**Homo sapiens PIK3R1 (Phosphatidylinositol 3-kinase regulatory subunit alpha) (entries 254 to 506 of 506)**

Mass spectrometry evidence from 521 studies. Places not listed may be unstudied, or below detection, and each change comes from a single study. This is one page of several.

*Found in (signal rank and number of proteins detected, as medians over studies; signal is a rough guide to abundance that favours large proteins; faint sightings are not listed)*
* tonsil [rank 3200 of 5000 (1 study)]
* SNU-C5 cells [rank 4000 of 8000 (1 study)]
* high-grade glioma [rank 3100 of 4600 (1 study)]
* kidney [rank 3600 of 6400 (1 study)]
* H460 cells [rank 3700 of 6500 (1 study)]
* skin [rank 3200 of 5000 (2 studies, 3000 to 3300)]
* glioblastoma cells [rank 3900 of 7200 (3 studies, 3400 to 4200)]
* skull bone marrow [rank 3000 of 4300 (1 study)]
* HEK293T cells [rank 4000 of 7600 (11 studies, middle half 3200 to 5000)]
* cultured breast cell line [rank 3800 of 6900 (1 study)]
* 2-cell embryo [rank 3600 of 6100 (1 study)]
* AGS cells [rank 3700 of 6400 (2 studies, 3200 to 4100)]
* MCF7 cells [rank 3800 of 6900 (13 studies, middle half 2800 to 4800)]
* T24 cells [rank 4100 of 7700 (2 studies, 2900 to 5300)]
* MEG-01 cells [rank 4000 of 7400 (1 study)]
* bone marrow plasma cells [rank 3600 of 5900 (1 study)]
* dermal fibroblasts [rank 4000 of 7100 (2 studies, 3900 to 4000)]
* medulloblastoma tumor [rank 4300 of 8300 (1 study)]
* SW620 cells [rank 3900 of 6800 (3 studies, 2500 to 4000)]
* OVCAR-8 cells [rank 3800 of 6300 (2 studies, 3700 to 3800)]
* colon mucosa [rank 3300 of 4900 (1 study)]
* choroid plexus organoids [rank 3800 of 6300 (1 study)]
* A375 cells [rank 4100 of 7400 (6 studies, 620 to 4600)]
* A-498 cells [rank 4100 of 7400 (1 study)]
* iPSC-derived dopaminergic neurons [rank 4500 of 8800 (1 study)]
* HEL cells [rank 3500 of 5500 (1 study)]
* coronary artery endothelial cells [rank 3300 of 4800 (1 study)]
* kidney tubular epithelial cells [rank 4600 of 9200 (1 study)]
* BT-474 cells [rank 4100 of 7300 (2 studies, 2600 to 5600)]
* HFFF2 cells [rank 3900 of 6700 (1 study)]
* hepatocytes [rank 3500 of 5200 (1 study)]
* MRC-5 cells [rank 3700 of 5900 (1 study)]
* synovial membrane [rank 4100 of 7000 (1 study)]
* Huh7 cells [rank 4600 of 9000 (4 studies, 3700 to 5400)]
* HEK293 cells [rank 4300 of 7900 (12 studies, middle half 4000 to 5200)]
* kidney cortex [rank 3800 of 6200 (1 study)]
* transplanted colon organoids [rank 4000 of 6700 (1 study)]
* Ewing sarcoma xenograft tumors (Homo sapiens with Mus musculus) [rank 3700 of 5600 (1 study)]
* colorectal cancer organoids [rank 3900 of 6300 (2 studies, 3700 to 4000)]
* induced pluripotent stem cells [rank 4300 of 7800 (3 studies, 3500 to 5400)]
* MRC-5 cells (Homo sapiens with Simian adenovirus Y25 with Severe acute respiratory syndrome coronavirus 2) [rank 3800 of 5900 (1 study)]
* brain microvascular endothelial cells [rank 4000 of 6500 (2 studies, 3200 to 4800)]
* SH-SY5Y cells [rank 4700 of 9000 (6 studies, 3100 to 5600)]
* organotypic epidermis [rank 4000 of 6700 (1 study)]
* A549 cells [rank 4200 of 7300 (11 studies, middle half 3300 to 5200)]
* HMC3 cells [rank 4500 of 8200 (1 study)]
* Calu-3 cells [rank 4300 of 7400 (2 studies, 3700 to 4900)]
* A549-ACE2 cells (Homo sapiens with Severe acute respiratory syndrome coronavirus 2) [rank 4000 of 6300 (1 study)]
* medulloblastoma [rank 4400 of 7700 (2 studies, 4200 to 4600)]
* HCCLM3 cells [rank 3900 of 5800 (1 study)]
* PSN1 cells [rank 4800 of 8900 (1 study)]
* MAST109 cells [rank 4700 of 8700 (1 study)]
* SW480 cells [rank 4500 of 7900 (5 studies, 3300 to 5000)]
* ovarian tumor [rank 4300 of 7300 (3 studies, 4100 to 5600)]
* U-87 MG cells [rank 4500 of 7900 (2 studies, 4200 to 4800)]
* Caco-2 cells (Homo sapiens with Severe acute respiratory syndrome coronavirus 2) [rank 4000 of 6300 (2 studies, 3600 to 4500)]
* HCT116 cells [rank 4300 of 7200 (7 studies, 3300 to 5200)]
* H441 cells [rank 4500 of 7700 (2 studies, 4100 to 4900)]
* pancreas [rank 4100 of 6200 (1 study)]
* OPM-2 cells [rank 4600 of 8100 (1 study)]
* T-REx-293 cells [rank 4400 of 7100 (2 studies, 3300 to 5400)]
* KCNR cells [rank 4900 of 8700 (1 study)]
* bone marrow mesenchymal stromal cells [rank 4000 of 5800 (1 study)]
* exocrine pancreas [rank 4300 of 6700 (1 study)]
* 22Rv1 cells [rank 4400 of 7000 (2 studies, 4100 to 4700)]
* OECM-1 cells [rank 4300 of 6700 (1 study)]
* iPSC-derived astrocytes (Homo sapiens with JC polyomavirus) [rank 4600 of 7600 (1 study)]
* A549-ACE2 cells [rank 4200 of 6300 (1 study)]
* aortic endothelial cells [rank 4900 of 8600 (1 study)]
* A549 cells (Homo sapiens with Simian adenovirus Y25 with Severe acute respiratory syndrome coronavirus 2) [rank 4200 of 6400 (1 study)]
* iPSC-derived cardiomyocytes [rank 4900 of 8600 (2 studies, 3200 to 6500)]
* MelJuSo cells [rank 4300 of 6700 (1 study)]
* trophectoderm-like cells [rank 4900 of 8600 (1 study)]
* H1299 cells [rank 4600 of 7500 (2 studies, 3900 to 5300)]
* Mast97 cells [rank 4900 of 8700 (1 study)]
* blood outgrowth endothelial cells [rank 4900 of 8300 (1 study)]
* HUVEC [rank 4600 of 7500 (4 studies, 4000 to 5500)]
* lung endothelial cells [rank 4900 of 8500 (1 study)]
* A2780 cells [rank 4600 of 7300 (1 study)]
* cardiac organoids [rank 4300 of 6600 (1 study)]
* MDA-MB-468 cells [rank 5000 of 8800 (2 studies, 4700 to 5400)]
* kidney endothelial cells [rank 4900 of 8500 (1 study)]
* U2OS cells [rank 4700 of 7700 (6 studies, 3800 to 5500)]
* NCI-H660 cells [rank 5200 of 9500 (1 study)]
* skin organoid epidermis [rank 4500 of 7100 (1 study)]
* TIG-3 cells [rank 4400 of 6700 (1 study)]
* hTERT RPE-1 cells [rank 4600 of 7100 (1 study)]
* PC-3 cells [rank 5000 of 8300 (2 studies, 4400 to 5600)]
* BJ-5ta cells [rank 4400 of 6400 (1 study)]
* colorectal tumor [rank 5500 of 10000 (1 study)]
* HaCaT cells [rank 5200 of 9000 (2 studies, 5000 to 5400)]
* Flp-In 293 cells [rank 4800 of 7700 (1 study)]
* liver endothelial cells [rank 5100 of 8400 (1 study)]
* DLD-1 cells [rank 5400 of 9300 (2 studies, 5200 to 5500)]
* jejunal enteroids [rank 4600 of 6700 (1 study)]
* LP-1 cells [rank 5000 of 8100 (1 study)]
* cardiac endothelial cells [rank 5100 of 8400 (1 study)]
* VCaP cells [rank 4700 of 7100 (1 study)]
* embryoid bodies [rank 4700 of 7200 (1 study)]
* liver sinusoidal endothelial cells [rank 4700 of 6800 (1 study)]
* mesangial cells [rank 4700 of 6800 (1 study)]
* brain endothelial cells [rank 5200 of 8500 (1 study)]
* hESC-derived organoids [rank 4900 of 7200 (1 study)]
* embryonic stem cells [rank 5600 of 9300 (2 studies, 5400 to 5800)]
* HepG2 cells [rank 5300 of 8200 (6 studies, 4800 to 5700)]
* cholangiocytes [rank 5000 of 7500 (1 study)]
* cancer cell lines [rank 5000 of 7300 (1 study)]
* LS1034 cells [rank 5200 of 7900 (1 study)]
* SK-N-BE(2) cells [rank 5100 of 7600 (1 study)]
* GAMG cells [rank 5100 of 7400 (1 study)]
* KYSE-270 cells [rank 5400 of 8300 (1 study)]
* Merkel cell carcinoma xenograft tumor (Homo sapiens with Mus musculus) [rank 6200 of 11000 (1 study)]
* gastric cancer cell lines [rank 5200 of 7500 (1 study)]
* SK-MEL-147 cells [rank 5400 of 8000 (1 study)]
* NCI-H2030 cells [rank 5500 of 7900 (1 study)]
* iPSC-derived neural cells [rank 5700 of 8300 (1 study)]

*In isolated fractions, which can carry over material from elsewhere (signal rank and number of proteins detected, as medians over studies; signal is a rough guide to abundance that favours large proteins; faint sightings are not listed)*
* MOLM-14 cells, extracellular vesicles [rank 140 of 2800 (1 study)]
* HEK293T cells, extracellular vesicles [rank 740 of 4200 (1 study)]
* primary NK cells, extracellular vesicles [rank 490 of 1700 (1 study)]
* Jurkat cells, extracellular vesicles [rank 800 of 4600 (1 study)]
* cerebral cortex, synaptoneurosomes [rank 910 of 5400 (1 study)]
* A549 cells, early endosomes (Homo sapiens with Influenza A virus) [rank 1600 of 7400 (1 study)]
* A549 cells, late endosomes (Homo sapiens with Influenza A virus) [rank 1800 of 7200 (1 study)]
* HEK293T cells, microsomes [rank 1600 of 5600 (1 study)]

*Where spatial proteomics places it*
* cytosol [NCI-H1568 cells, SGBS adipocytes, SGBS preadipocytes]

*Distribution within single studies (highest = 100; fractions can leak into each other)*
* haematopoietic and lymphoid cancer cell lines 100, skin cancer cell lines 73, stomach cancer cell lines 70, central nervous system cancer cell lines 63, down to soft tissue cancer cell lines 30
* BT-549 cells 100, MCF7 cells 73, HCC70 cells 59, HCC1569 cells 57, down to SK-BR-3 cells 33
* CAL-51 cells 100, MDA-MB-157 cells 94, MCF7 cells 78, T47D cells 65, down to HCC1419 cells 40
* BT-549 cells 100, HCC1599 cells 66, MDA-MB-453 cells 60, SUM185PE cells 58, down to HCC1937 cells 39
* Kupffer cells 100, hepatocytes 20, liver sinusoidal endothelial cells 12, hepatic stellate cells 11
* foreskin fibroblasts 100, embryoid bodies 45, induced pluripotent stem cells 38
* HT-29 cells 100, RKO cells 96, induced pluripotent stem cells 49
* foreskin fibroblasts 100, embryoid bodies 55, embryonic stem cells 55
* foreskin fibroblasts 100, embryoid bodies 66, embryonic stem cells 41
* ME-1 cells 100, ML-2 cells 96, RS4;11 cells 88, Kasumi-1 cells 74, down to SET-2 cells 30
* G-361 cells 100, SK-MEL-1 cells 92, SH-4 cells 63, RPMI-7951 cells 59, down to SK-MEL-3 cells 40
* COG-LL-355h cells 100, TALL-104 cells 90, NALM-6 cells 76, COG-LL-402h cells 67, down to MN-60 cells 24
* COG-LL-394h cells 100, COG-LL-355h cells 91, COG-LL-402h cells 82, NALM-6 cells 61, down to COG-LL-317 cells 7
* Jurkat cells 100, SK-N-AS cells 46, HEK293T cells 36, CAL-33 cells 33
* SNU-182 cells 100, SNU-387 cells 56, HuH-1 cells 45, Hep3B cells 45, down to HLF cells 29
* Jurkat cells 100, SK-MEL-2 cells 59, MCF7 cells 44, LPS141 cells 36, down to NCI-H1975 cells 13
* Panc 10.05 cells 100, HPAC cells 83, PANC-1 cells 37, AsPC-1 cells 23, down to SW1990 cells 18
* SNU-182 cells 100, SNU-387 cells 56, HuH-1 cells 46, Hep3B cells 45, down to HLF cells 28
* NOMO-1 cells 100, MOLM-16 cells 77, K562 cells 38

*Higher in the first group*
* dBET6-resistant vs parental — human A1847 ovarian cancer cells — 1.7× (n=4)
* term vs second trimester gestation — extracellular vesicles isolated from human amniotic fluid — 3.2× (n=6)
* osteogenic induction for 14 days vs growth medium (day 0), control shRNA cells — human ASC/TERT1 adipose-derived mesenchymal stem cells carrying a control shRNA vector — 1.7× (n=3)
* 7 days storage vs immediate processing, citrate tube — large extracellular vesicles isolated from blood plasma of healthy adults — 8.3× (n=3)
* SARS-CoV-2 infection (24 h) vs mock — human Calu-3 cells — 1.6× (n=3)
* cortical organoids (IDMA medium) vs undifferentiated iPSCs — 10-week cortical organoids differentiated from human induced pluripotent stem cells vs human induced pluripotent stem cells (UCLiOO017-A-1 line) — quantified only in IDMA organoid (n=3)
* cortical organoids (BrainPhys medium) vs undifferentiated iPSCs — 10-week cortical organoids differentiated from human induced pluripotent stem cells vs human induced pluripotent stem cells (UCLiOO017-A-1 line) — quantified only in BrainPhys organoid (n=3)
* 14 days of differentiation (PBS) vs undifferentiated — human neural stem cells differentiated in culture for 14 days vs human neural stem cells in culture — 1.6× (n=3)
* rosiglitazone vs solvent control — adipocytes differentiated in culture from stromal vascular fraction cells of human subcutaneous adipose tissue — 1.8× (n=7)
* embryoid body differentiation vs undifferentiated stem cells — embryoid bodies differentiated from human HS980 embryonic stem cells vs human HS980 embryonic stem cells — 1.5× (n=3)
* gefitinib-resistant HCC827/GR vs parental HCC827 — human HCC827 lung adenocarcinoma cells — 1.9× (n=3)
* FLAG-UPF3A overexpression vs wild type — human HEK293 cells — quantified only in UPF3A overexpression (n=4)
* Ngn2-induced neurons (18 days) vs hiPSCs — human hiPSC-derived Ngn2-induced neurons vs human hiPSCs — 2.8× (n=2)
* day 4 vs day 0 of neuronal differentiation — H9 human embryonic stem cells differentiating into induced neurons by NGN2 induction — 1.7× (n=2)
* day 6 vs day 0 of neuronal differentiation — H9 human embryonic stem cells differentiating into induced neurons by NGN2 induction — 1.8× (n=2)
* day 8 vs day 0 of neuronal differentiation — H9 human embryonic stem cells differentiating into induced neurons by NGN2 induction — 2.3× (n=2)
* day 10 vs day 0 of neuronal differentiation — H9 human embryonic stem cells differentiating into induced neurons by NGN2 induction — 2.5× (n=2)
* day 12 vs day 0 of neuronal differentiation — H9 human embryonic stem cells differentiating into induced neurons by NGN2 induction — 2.5× (n=2)
* day 7 of neuronal induction vs undifferentiated iPSCs — human iPSC-derived cells carrying doxycycline-inducible NGN2, cultured feeder-free — 2.2× (n=3)
* day 14 of neuronal induction vs undifferentiated iPSCs — human iPSC-derived cells carrying doxycycline-inducible NGN2, cultured feeder-free — 2.4× (n=3)
* iPSC-derived endothelial cells (day 21) vs undifferentiated iPSCs — human iPSC-derived endothelial cells vs human induced pluripotent stem cells — 2.4× (n=3)
* day 17 of differentiation vs day 0 — human induced pluripotent stem cells differentiated into keratinocytes in culture — 3× (n=5)
* day 3 of neuronal differentiation vs undifferentiated iPSCs — human KOLF2.1J iPSCs differentiated into neurons in culture — 2.9× (n=5)
* day 7 of neuronal differentiation vs undifferentiated iPSCs — human KOLF2.1J iPSCs differentiated into neurons in culture — 4.2× (n=5)
* day 10 of neuronal differentiation vs undifferentiated iPSCs — human KOLF2.1J iPSCs differentiated into neurons in culture — 7.2× (n=5)
* day 14 of neuronal differentiation vs undifferentiated iPSCs — human KOLF2.1J iPSCs differentiated into neurons in culture — 9.4× (n=5); this study has 2 more such comparisons
* day 4 of differentiation vs day 0 iPSCs — human Ff-I01 iPSCs differentiated into hepatocyte-like cells in 2D culture — 1.6× (n=2)
* day 21 of differentiation vs day 0 iPSCs — human Ff-I01 iPSCs differentiated into hepatocyte-like cells in 2D culture — 1.7× (n=3)
* day 15 of differentiation vs day 0, wild type — human LUHMES cells differentiated towards neurons in culture — 2.5× (n=3)
* KSFM vs MEM culture medium in RWPE-1 cells — human RWPE-1 benign prostate epithelial cells — 1.5× (n=3)
* 2 days after wounding vs 1 day after wounding — full-thickness skin biopsies from leg wounds of healthy older adults — 1.5× (n=14)
* periprosthetic joint infection vs non-infectious arthroplasty failure — sonicate fluid from arthroplasty components removed at revision surgery from people — 3.9× (n=24)
* SW620 vs SW480 cells — human SW620 colorectal adenocarcinoma cells vs human SW480 colorectal adenocarcinoma cells — 1.4× (n=3)
* reconditioning with whole blood vs decellularized — tissue-engineered human veins — 1.3× (n=15)

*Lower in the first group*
* EBV infection (2 days) vs uninfected — primary B cells isolated from human peripheral blood and cultured — 1.7× (n=3)
* EBV infection (4 days) vs uninfected — primary B cells isolated from human peripheral blood and cultured — 2.1× (n=3)
* EBV infection (7 days) vs uninfected — primary B cells isolated from human peripheral blood and cultured — 2× (n=3)
* EBV infection (14 days) vs uninfected — primary B cells isolated from human peripheral blood and cultured — 1.8× (n=3)
* EBV infection (28 days) vs uninfected — primary B cells isolated from human peripheral blood and cultured — 1.5× (n=3)
* COX6B1 knockout vs wild type — human HEK293 cells — 1.5× (n=3)
* ATP5F1B knockout vs wild type — human HEK293 cells — 1.7× (n=3)
* SDHA knockout vs control — human HEK293 cells — 2× (n=3)
* hypoxia (1% O2, 1 week) vs normoxia (21% O2) — human HEK293 wild-type cells — 2.9× (n=3)
* HCMV infection (48 h) vs mock, in wild-type cells — human HFF-1 foreskin fibroblasts — 1.7× (n=4)
* HCMV infection (72 h) vs mock, in wild-type cells — human HFF-1 foreskin fibroblasts — 1.7× (n=4)
* iPSC 201B7 vs parental dermal fibroblasts — human induced pluripotent stem cells 201B7 vs human dermal fibroblasts HDF1388 in culture — 18× (n=3)
* chronic BRAF-inhibitor resistant vs parental, both DMSO-treated — human K029A melanoma cells — 1.9× (n=3)
* PMA vs untreated, in SNORD127-inactivated cells — human K562 cells with SNORD127 gene inactivated — 1.5× (n=3)
* imatinib-resistant ImR vs parental K562, both drug-free — human K562 chronic myeloid leukemia cells and their imatinib-resistant derivative ImR — 1.3× (n=4)
* M1 macrophages vs monocytes — monocyte-derived myeloid cells from healthy human blood donors vs monocytes from healthy human blood donors — 2.7× (n=3)
* 100 nM crenolanib vs DMSO control — extracellular vesicles secreted by human MOLM-14 acute myeloid leukemia cells — 2.4× (n=3)
* 10 nM crenolanib plus 50 nM HPI-1 vs DMSO control — extracellular vesicles secreted by human MOLM-14 acute myeloid leukemia cells — 2.1× (n=3)
* M1 polarization (LPS + IFN-gamma) vs M2 polarization (IL-4 + IL-13) — in vitro polarized macrophages derived from blood monocytes of healthy donors — 2.1× (n=3)
* CAF-induced MDSC vs immature dendritic cells — monocyte-derived myeloid cells from healthy human blood donors — 1.7× (n=3)
* PIK3R2 siRNA vs nonspecific siRNA — human SKOV3 ovarian cancer cells — 1.6× (n=3)
* MZ1-resistant vs parental — human SUM159 breast cancer cells — 1.7× (n=4)
* chronic vs acute stimulation at day 6 — in vitro stimulated primary human T cells — 2.2× (n=3)
* chronic vs acute stimulation at day 8 — in vitro stimulated primary human T cells — 1.9× (n=3)
* PMA-differentiated M0 macrophages vs undifferentiated THP-1 monocytes — PMA-differentiated human THP-1 macrophages vs human THP-1 cells — 1.8× (n=3)

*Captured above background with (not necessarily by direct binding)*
* RAF1 K375M-TurboID vs GFP-TurboID, both in full medium — streptavidin pull-downs of biotinylated proteins from human cells with doxycycline-inducible TurboID fusions — 3.5× (n=3)
* RAF1 K375M-TurboID vs GFP-TurboID, both serum starved for 20 h — streptavidin pull-downs of biotinylated proteins from human cells with doxycycline-inducible TurboID fusions — 3.5× (n=3)
* RAF1 K375M-TurboID vs GFP-TurboID, both amino acid starved for 30 min — streptavidin pull-downs of biotinylated proteins from human cells with doxycycline-inducible TurboID fusions — 3× (n=3)
* RAF1 catalytic domain-TurboID vs GFP-TurboID, both in full medium — streptavidin pull-downs of biotinylated proteins from human cells with doxycycline-inducible TurboID fusions — 2× (n=3); this study has 2 more such comparisons
* biotin labeling vs no biotin, both after bafilomycin A1 pretreatment — streptavidin pull-downs from human cells expressing miniTurbo-OPTN-GFP — 10× (n=4)
* anti-p110alpha pull-down vs IgG control — immunoprecipitates from human EFE184 endometrial cancer cells — quantified only in p110alpha IP (n=3)
* Kir2.1 wild-type BioID vs transmembrane control BioID — BirA*-FLAG bait BioID streptavidin pull-downs from human Flp-In T-REx 293 cells — 9.4× (n=3)
* Kir2.1 Δ314-315 mutant BioID vs transmembrane control BioID — BirA*-FLAG bait BioID streptavidin pull-downs from human Flp-In T-REx 293 cells — 5.4× (n=3)
* wild-type GCase pull-down vs empty vector control — anti-FLAG pull-downs from human Flp-In T-REx HEK293 cells inducibly expressing V5-FLAG-tagged GCase or empty vector — 6× (n=2)
* E326K GCase pull-down vs empty vector control — anti-FLAG pull-downs from human Flp-In T-REx HEK293 cells inducibly expressing V5-FLAG-tagged GCase or empty vector — 6.4× (n=2)
* L444P GCase pull-down vs empty vector control — anti-FLAG pull-downs from human Flp-In T-REx HEK293 cells inducibly expressing V5-FLAG-tagged GCase or empty vector — 7.2× (n=2)
* EPHB6-BirA*-FLAG pull-down vs YFP-BirA*-FLAG control — streptavidin pull-downs from human Flp-In T-REx HEK293 cells expressing BirA* fusion proteins, treated with tetracycline and biotin — 12× (n=3)
* GFP-NRBP1 pull-down vs wild-type cells (no GFP), both treated with 0.5 M sorbitol for 30 min — anti-GFP pull-downs from human HEK293 cells — 10× (n=5, technical repeats)
* TurboID-TMEM192 vs cytosolic TurboID-NES, both after starvation and replenishment — streptavidin pull-downs of biotinylated proteins from human Flp-In T-REx 293 cells expressing TurboID fusions — 4.8× (n=3)
* anti-CCT3 IP vs mock IgG IP, nuclear fraction — pull-downs from the nuclear fraction of DSP-crosslinked human HEK293-F cells — quantified only in nucleus CCT3 (n=4)
* GAG-BCAP pull-down vs GAG-eDHFR control — Virotrap particles released from human HEK293T cells — quantified only in BCAP bait (n=3)
* miniTurbo-CSNK1G1 (30 min biotin) vs miniTurbo-V5 alone (60 min biotin) — streptavidin pull-downs from human HEK293T cells — quantified only in CK1γ1 bait (n=3)
* miniTurbo-CSNK1G2 (30 min biotin) vs miniTurbo-V5 alone (60 min biotin) — streptavidin pull-downs from human HEK293T cells — quantified only in CK1γ2 bait (n=3)
* miniTurbo-CSNK1G3 (30 min biotin) vs miniTurbo-V5 alone (60 min biotin) — streptavidin pull-downs from human HEK293T cells — quantified only in CK1γ3 bait (n=3)
* EPHA2-BirA*-FLAG BioID vs YFP-BirA*-FLAG control — streptavidin pull-downs from human HEK293 T-REx cells expressing BirA*-FLAG fusions, induced with tetracycline and treated with biotin — 11× (n=3)
* StcE E447D pull-down vs unenriched lysate — StcE E447D mucin pull-downs from human K562 leukemia cell lysate vs human K562 leukemia cell lysate — 16× (n=3)

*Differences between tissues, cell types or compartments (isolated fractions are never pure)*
* heparin cation exchange peak vs protein extract — guanidine-HCl extracts of thoracic aortic aneurysm tissue from patients — 11× higher (n=4)
* nucleus vs cytosol, resting cells — Homo sapiens CD4+ T cells — 4.4× lower (n=3)
* membrane/organelle fraction vs cytosol, resting cells — Homo sapiens CD4+ T cells — 3.1× lower (n=3)
* CD8+ T cells vs B cells — Homo sapiens — 1.9× higher (n=4)
* isolated cerebral vessels vs bulk cortical tissue — cortical brain tissue of healthy adult humans — 3.4× lower (n=4)
* fibroblasts vs iPSCs — Homo sapiens — 2.7× higher (n=3)
* foreskin fibroblasts vs H9 embryonic stem cells — Homo sapiens — 1.8× higher (n=3)
* foreskin fibroblasts vs HS980 embryonic stem cells — Homo sapiens — 2.3× higher (n=3)
* HT-29 cells vs iPSCs — Homo sapiens — 2.1× higher (n=3)
* HUVECs vs iPSCs — Homo sapiens — 3.3× higher (n=3)
* 100,000 g pellet vs 10,000 g pellet — extracellular vesicles from conditioned medium of human Jurkat cells — 3.2× higher (n=3)
* low-density vs normal-density neutrophils, both from G-CSF-treated donors — Homo sapiens — 2.1× lower (n=6)
* monocytes vs CD8+ T cells — Homo sapiens — 1.7× lower (n=4)
* ductal organoids vs exocrine tissue — Homo sapiens — 21× lower (n=2)
* RKO cells vs iPSCs — Homo sapiens — 2× higher (n=3)
* fibroblast-like synoviocytes vs mesenchymal stromal cells — Homo sapiens — 1.9× higher (n=5)

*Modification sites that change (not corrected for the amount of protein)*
* S608 phosphorylation (P27986): SCF (8 min) vs untreated — human skin-derived mast cells cultured from skin — quantified only in SCF 8 min (n=3)
* Y452 phosphotyrosine (P27986): CRP-XL (10 µg/ml, 5 min) vs resting — washed blood platelets from healthy adult volunteers — 1.7× lower (n=5)
* Y452 tyrosine phosphorylation (P27986): 3-IB-PP1 (15 min) vs DMSO — human TMD8 B-cell lymphoma cells expressing analog-sensitive CSK-T266G — 1.6× lower (n=2)
* Y452 tyrosine phosphorylation (P27986): CSK inhibitor (120 min) vs DMSO — human TMD8 B-cell lymphoma cells — 2× higher (n=3)
* Y467 phosphorylation (P27986): osimertinib-resistant AZR4 vs sensitive parental, both DMSO-treated — human H1975 lung adenocarcinoma cells — 1.7× higher (n=3)
* Y467 phosphotyrosine (P27986): pirtobrutinib vs DMSO in wild-type BTK cells — human TMD8 lymphoma cells expressing BTK — 2.7× higher (n=2)
* Y467 phosphotyrosine (P27986): pirtobrutinib vs DMSO in BTK L528W cells — human TMD8 lymphoma cells expressing BTK — 1.6× higher (n=3)
* Y467 tyrosine phosphorylation (P27986): 3-IB-PP1 (15 min) vs DMSO — human TMD8 B-cell lymphoma cells expressing analog-sensitive CSK-T266G — 1.9× lower (n=2)
* Y467 tyrosine phosphorylation (P27986): CSK inhibitor (120 min) vs DMSO — human TMD8 B-cell lymphoma cells — 2.2× higher (n=3)
* Y580 phosphorylation (P27986): SCF (30 min) vs untreated — human skin-derived mast cells cultured from skin — 2× higher (n=3)
* Y580 phosphorylation (P27986): SCF (30 min) vs untreated — human skin-derived mast cells cultured from foreskin tissue — 2× higher (n=3)
* Y580 phosphorylation (P27986): regorafenib, selumetinib, vemurafenib and GDC-0994 combination vs vehicle — human SW620 colorectal carcinoma cells — 1.6× higher (n=2)
* Y607 tyrosine phosphorylation (P27986): CSK inhibitor (120 min) vs DMSO — human HBL1 B-cell lymphoma cells — 2.3× lower (n=3)